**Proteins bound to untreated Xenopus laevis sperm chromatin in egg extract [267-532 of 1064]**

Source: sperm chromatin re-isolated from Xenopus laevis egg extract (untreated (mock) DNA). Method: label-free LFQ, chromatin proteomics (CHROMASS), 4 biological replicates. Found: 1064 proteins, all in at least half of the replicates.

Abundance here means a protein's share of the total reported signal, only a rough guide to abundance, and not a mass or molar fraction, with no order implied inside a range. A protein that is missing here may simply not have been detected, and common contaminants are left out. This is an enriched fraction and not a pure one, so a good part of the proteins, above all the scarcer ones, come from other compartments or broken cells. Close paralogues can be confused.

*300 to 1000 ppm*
aurka-a (Aurora kinase A-A); bcl7a (Uncharacterized protein); cdca9 (Borealin-2); cdk7 (Cyclin-dependent kinase 7); cenps (Centromere protein S); cfl1-b (Cofilin-1-B); cirbp-b (Cold-inducible RNA-binding protein B); dhx15 (Uncharacterized protein); ints4 (Integrator complex subunit 4); larp7 (Uncharacterized protein); LOC100125668 (Tropomodulin); mbd3 (Methyl-CpG binding protein MBD3 long form); mnd1 (Meiotic nuclear division protein 1 homolog); pola2 (DNA polymerase alpha subunit B); recql (ATP-dependent DNA helicase); req-b (Zinc finger protein ubi-d4 B); SCC2-2 (Nipped-B protein).
smarce1.L (SWI/SNF-related matrix-associated actin-dependent regulator of chromatin subfamily E member 1); stag1 (Cohesin subunit SA-1); tubb4/tubb2 (Tubulin beta-4 chain); wdr43 (WD repeat-containing protein 43); XELAEV_18010611mg (Cyclin-dependent kinase 2-associated protein 1 isoform X1); XELAEV_18015491mg (Uncharacterized protein); XELAEV_18026534mg (Uncharacterized protein).

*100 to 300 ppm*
abcf1 (MGC81714 protein); abraxas1 (BRCA1-A complex subunit Abraxas 1); actr1a (Actr1a-prov protein); aldoa (Fructose-bisphosphate aldolase); arpc4 (Actin-related protein 2/3 complex subunit 4); arpc5-b (Actin-related protein 2/3 complex subunit 5-B); arpc5-c (Actin-related protein 2/3 complex subunit 5-C); asf1ab (Histone chaperone asf1a-B); atad5 (ATPase family AAA domain-containing protein 5 isoform X2); aurkb-b (Aurora kinase B-B); babam1 (BRISC and BRCA1-A complex member 1); bicra (BRD4-interacting chromatin-remodeling complex-associated protein isoform X3); BRCA2 (Breast cancer type 2 susceptibility protein); brd3 (Bromodomain containing 3 S homeolog); brd8 (Uncharacterized protein); calm2-b/calm2-a/calm1 (Calmodulin-2 B); ccnc (Cyclin-C); ccnh (Cyclin-H); cdk9-a (Cyclin-dependent kinase 9-A); cfl1-a (Cofilin-1-A); chc1-b-prov (Chc1-b-prov protein); cirbp-a (Cold-inducible RNA-binding protein A); cyp (Peptidyl-prolyl cis-trans isomerase); dbn1 (LOC494829 protein); dctn2-a (Dynactin subunit 2-A).
dda1 (DET1- and DDB1-associated protein 1); dek (Protein DEK); dnaja1 (Dnaja1-prov protein); dnaja2 (MGC53478 protein); dynll1 (Dynein light chain dlc8a); eaf2 (ELL associated factor 2); eef1a-o1 (Elongation factor 1-alpha, oocyte form); ell2 (RNA polymerase II elongation factor ELL2); eno1 (Alpha-enolase); ep300 (histone acetyltransferase); epc2 (Enhancer of polycomb homolog); ercc1 (Uncharacterized protein); ercc4 (Ercc4-prov protein); ercc6l (Uncharacterized protein); exo1 (Exonuclease 1); FAN1 (FANCD2/FANCI-associated nuclease 1); fancc (FA complementation group C L homeolog isoform X1); fancd2 (Fanconi anemia complementation group D2); fancf (FA complementation group F L homeolog isoform X1); flnc (Filamin-C isoform X4); fscn (Fascin); gapdh (Glyceraldehyde-3-phosphate dehydrogenase); gpatch4 (G patch domain-containing protein 4); gtf2h3 (Uncharacterized protein); h2a.zl1 (Histone H2A.Z-like).
HBXAP (Remodeling and spacing factor 1); heatr1 (Uncharacterized protein); hist1h4d (Histone H4); hmg20a (High mobility group protein 20A); hmgn1 (High mobility group HMG-14); hpf1 (Uncharacterized protein); hsp90ab1 (Heat shock cognate protein HSP 90-beta); imp (Importin subunit alpha); incenp-b (Inner centromere protein B); ing3 (Inhibitor of growth protein 3); ints10 (Uncharacterized protein); ints14 (Uncharacterized protein); ints7 (Uncharacterized protein); ints8 (Integrator complex subunit 8); ints9 (Integrator complex subunit 9); jmjd1c (Probable JmjC domain-containing histone demethylation protein 2C); jup (Junction plakoglobin); kif22-b (Kinesin-like protein KIF22-B); knop1 (Lysine-rich nucleolar protein 1 isoform X2); krt18-b (Keratin, type I cytoskeletal 18-B); ldhb/ldhc/ldha (L-lactate dehydrogenase B chain); lima1 (LIM domain and actin-binding protein 1 isoform X1); LOC100036984 (LOC100036984 protein); LOC100127317 (LOC100127317 protein); LOC100158416 (LOC100158416 protein).
LOC445833 (LOC445833 protein); LOC446268 (LOC446268 protein); LOC496363 (DNA primase large subunit); mcm4-b/mcm4-a (DNA replication licensing factor mcm4-B); MGC115008 (Smoothelin isoform X1); MGC132155 (MGC132155 protein); MGC52578 (MGC52578 protein); MGC84691 (MGC84691 protein); mmcm3 (Maternal DNA replication licensing factor mcm3); morf4l1 (MGC81811 protein); msl2 (E3 ubiquitin-protein ligase MSL2); nabp2-a/nabp2-b (SOSS complex subunit B1-A); npm1 (Nucleophosmin); nup205 (MGC83295 protein); nup93 (Nuclear pore complex protein Nup93); Nup98 (Nup98 protein); odf2 (Outer dense fiber protein 2); paf1 (RNA polymerase II-associated factor 1 homolog); parp2.S (Poly(ADP-ribose) polymerase 2 S homeolog isoform X1); pclaf (Uncharacterized protein); pds5b-b (Sister chromatid cohesion protein PDS5 homolog B-B); plec (Plectin isoform X8); plk1 (Serine/threonine-protein kinase PLK); pnkp (LOC100137702 protein); polb (DNA polymerase beta).
polr1b (DNA-directed RNA polymerase subunit beta); polr2e (MGC68604 protein); ppp1cb (Serine/threonine-protein phosphatase PP1-beta catalytic subunit); ppp1cc-b/ppp1cc-a (Serine/threonine-protein phosphatase PP1-gamma catalytic subunit B); prim1 (DNA primase); psma3 (Proteasome subunit alpha type); psma7-b/psma7-a (Proteasome subunit alpha type-7-B); RACK1 (Uncharacterized protein); rad54b (MGC81308 protein); recql5 (ATP-dependent DNA helicase Q5); rfc5 (Rfc5-prov protein); rfwd3.L (E3 ubiquitin-protein ligase rfwd3.L); rmi1 (RecQ-mediated genome instability protein 1); rmi2 (RecQ-mediated genome instability protein 2); rnaseh1 (Ribonuclease H1); rpl11 (MGC85310 protein); rpl27 (60S ribosomal protein L27); rpl3 (Rpl3-prov protein); rpl8 (Large ribosomal subunit protein uL2); setdb1 (Histone-lysine N-methyltransferase); skp1 (S-phase kinase-associated protein 1); smarcd3 (SWI/SNF related, matrix associated, actin dependent regulator of chromatin, subfamily d, member 3 S homeolog isoform X1); smu1 (WD40 repeat-containing protein SMU1); sod1-b (Superoxide dismutase [Cu-Zn] B); sumo1-b/sumo1-a (Small ubiquitin-related modifier 1-B).
suv39h1 (Histone-lysine N-methyltransferase SUV39H1); taf9b (E(Y)1 protein); tceb1 (Tceb1-prov protein); tceb2 (Tceb2-prov protein); thrap3 (Uncharacterized protein); top1.2 (DNA topoisomerase I); tpi1 (Triosephosphate isomerase); tpx2-a (Targeting protein for Xklp2-A); trim28 (Tripartite motif containing 28 L homeolog isoform X1); tuba (Tubulin alpha chain); tuba1a (Tubulin alpha chain); ube2i (SUMO-conjugating enzyme UBC9); ubtf-b (Nucleolar transcription factor 1-B); usp22-a/usp22-b (Ubiquitin carboxyl-terminal hydrolase 22-A); wdhd1 (WD repeat and HMG-box DNA-binding protein 1); wdr1-a (WD repeat-containing protein 1-A); XELAEV_18005008mg (DNA-directed RNA polymerase subunit); XELAEV_18007424mg (RNA-binding protein EWS isoform X2); XELAEV_18007785mg (Cyclin-dependent kinase 2-associated protein); XELAEV_18007868mg (60S ribosomal protein L6); XELAEV_18009925mg (Mesoderm induction early response protein 2 isoform X2); XELAEV_18012272mg (Uncharacterized protein); XELAEV_18012521mg (Uncharacterized protein LOC108708239); XELAEV_18013667mg (Uncharacterized protein); XELAEV_18013967mg (Uncharacterized protein).
XELAEV_18015253mg (Lysine-specific histone demethylase 1A); XELAEV_18016094mg (SWI/SNF-related matrix-associated actin-dependent regulator of chromatin subfamily D member 1); XELAEV_18016672mg (Uncharacterized protein); XELAEV_18018729mg (Nucleoplasmin isoform X1); XELAEV_18021071mg (F-actin-capping protein subunit alpha); XELAEV_18022282mg (Histone acetyltransferase); XELAEV_18022867mg (Ubiquitin carboxyl-terminal hydrolase); XELAEV_18023515mg (Ubinuclein-2 isoform X1); XELAEV_18023860mg (Uncharacterized protein); XELAEV_18026119mg (Uncharacterized protein); XELAEV_18026147mg (S1 RNA-binding domain-containing protein 1); XELAEV_18026803mg (Uncharacterized protein); XELAEV_18027277mg (Midasin); XELAEV_18030126mg (Uncharacterized protein); XELAEV_180328792mg (Uncharacterized protein); XELAEV_18033482mg (Nuclear pore complex protein Nup153); XELAEV_18033988mg (Uncharacterized protein); XELAEV_18035653mg (Integrator complex subunit 11); XELAEV_18036728mg (Chromodomain-helicase-DNA-binding protein 4 isoform X3); XELAEV_18037493mg (Uncharacterized protein LOC108697634 isoform X4); XELAEV_18038019mg (Histone-lysine N-methyltransferase); XELAEV_18038452mg (Protein SCAI isoform X2); XELAEV_18039480mg (Uncharacterized protein LOC108698685 isoform X2); XELAEV_18039592mg (Serine/threonine-protein kinase VRK1); XELAEV_18040095mg (Metastasis-associated protein MTA1 isoform X5).
XELAEV_18040652mg (Uncharacterized protein); XELAEV_18043144mg (Cell division control protein); XELAEV_18043565mg (MRG/MORF4L-binding protein); XELAEV_18044685mg (Uncharacterized protein); XELAEV_18047784mg (Uncharacterized protein XB5835757.S isoform X1); Xl64phr (6-4 photolyase); xrcc5.L (X-ray repair cross-complementing protein 5); ywhae (14-3-3 protein epsilon); ywhaz (14-3-3 protein zeta); zmym4 (Zinc finger MYM-type containing 4 L homeolog); zmynd8 (Zinc finger and MYND domain containing protein 8).

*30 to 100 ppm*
brd9 (Bromodomain-containing protein 9); cbx2 (Pc1 protein); coro1c (Coronin); ctk2-A (Carboxy-terminal kinesin 2); ctr9 (RNA polymerase-associated protein CTR9 homolog); dbnl-a (Drebrin-like protein A); dnaja4.1 (MGC64353 protein); eef1d (Elongation factor 1-delta); eny2 (Transcription and mRNA export factor ENY2); gtf2h4 (General transcription factor IIH subunit 4); homez (MGC80043 protein); LOC100101274 (LOC100101274 protein); LOC443718 (DNA-directed RNA polymerase subunit); LOC446966 (LOC446966 protein); LOC733207 (Chromodomain-helicase-DNA-binding protein 1 isoform X2); MGC114939 (MGC114939 protein); MGC115729 (MGC115729 protein); MGC131227 (Lamin-L(III) isoform X3); MGC69166 (MGC69166 protein); MGC78983 (MGC78983 protein); mis18a (Protein Mis18-alpha); mmcm6 (Maternal DNA replication licensing factor mcm6); msh2 (DNA mismatch repair protein).
N1 (Histone-binding protein N1/N2); pafah1b1 (Lissencephaly-1 homolog); polr1c (MGC78824 protein); polr1e (DNA-directed RNA polymerase I subunit RPA49); prpf38a (Pre-mRNA-splicing factor 38A); psma1 (Proteasome subunit alpha type); psma5 (Proteasome subunit alpha type); psmb1 (Proteasome subunit beta type); rae1 (LOC100049109 protein); rbmx (RNA-binding motif protein, X chromosome); rnaseh2a (Ribonuclease); rnmt (mRNA cap guanine-N(7) methyltransferase); rpl23a (Uncharacterized protein); rpl34 (Ribosomal protein L34); rpl4-a/rpl4-b (Large ribosomal subunit protein uL4A); rpl5-a (Large ribosomal subunit protein uL18A); rps8 (Small ribosomal subunit protein eS8); rpsa (Small ribosomal subunit protein uS2); smc1a (Structural maintenance of chromosomes protein 1A); sprtn (DNA-dependent metalloprotease SPRTN); srsf2 (Sfrs2-prov protein); XELAEV_18006565mg (Microtubule-associated protein 1S); XELAEV_18011503mg (Uncharacterized protein).
XELAEV_18013053mg (Cullin-4A); XELAEV_18013925mg (Uncharacterized protein); XELAEV_18016520mg (Ribonucleoside-diphosphate reductase); XELAEV_18017255mg (60S ribosomal protein L26); XELAEV_18017921mg (DNA-directed RNA polymerase subunit); XELAEV_180328793mg (Uncharacterized protein); XELAEV_18038859mg (Hmgb3-prov protein); XELAEV_18039698mg (Cytoplasmic dynein 1 heavy chain 1); XELAEV_18041739mg (Non-structural maintenance of chromosomes element 3 homolog isoform X2); XELAEV_18043677mg (Uncharacterized protein).